Sus scrofa MOGAT2 (Monoacylglycerol O-acyltransferase 2)

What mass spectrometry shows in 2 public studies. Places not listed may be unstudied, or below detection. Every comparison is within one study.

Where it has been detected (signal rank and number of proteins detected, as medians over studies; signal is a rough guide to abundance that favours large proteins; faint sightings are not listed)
  duodenum: rank 1000 of 3500 (1 study)
  jejunum: rank 1700 of 3500 (1 study)

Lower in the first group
  jejunum of 7-day-old piglets; PEDV infection vs uninfected control: quantified only in Control (n=7)

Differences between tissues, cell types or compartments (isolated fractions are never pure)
  gastrointestinal mucus of adult pig; jejunum vs proximal colon: 1.5x higher (n=3)